# Protein tweety homolog (TTYH3) in Gallus gallus [A0A3Q2TWX2]

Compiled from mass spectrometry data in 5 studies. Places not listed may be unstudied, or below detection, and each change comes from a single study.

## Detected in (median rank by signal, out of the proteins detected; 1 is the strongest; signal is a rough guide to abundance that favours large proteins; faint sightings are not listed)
brain — #2300 of 6300 (1 study)
bursa of Fabricius (Gallus gallus with Reticuloendotheliosis virus) — #2500 of 5600 (1 study)
chondrogenic micromass culture — #2700 of 5900 (1 study)

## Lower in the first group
day 15 vs day 1 of chondrogenic culture, in chondrogenic micromass cultures from chicken embryonic limb bud chondroprogenitor cells: 2.4x (n=3)

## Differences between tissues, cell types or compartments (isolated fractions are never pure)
migrasomes (collagen) vs cell body, in Gallus gallus embryo cells: 2x higher (n=3)
migrasomes (trypsin) vs cell body, in Gallus gallus embryo cells: 2x higher (n=2)

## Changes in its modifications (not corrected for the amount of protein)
S517 phosphorylation (A0A3Q2TZU8): diapause (cold storage at 16 °C for about a week) vs fresh, in chicken embryos (blastoderm): 1.6x higher (n=3)
S517 phosphorylation (A0A3Q2TZU8): 4 h incubation at 37.8 °C vs diapause, in chicken embryos (blastoderm): 2x lower (n=3)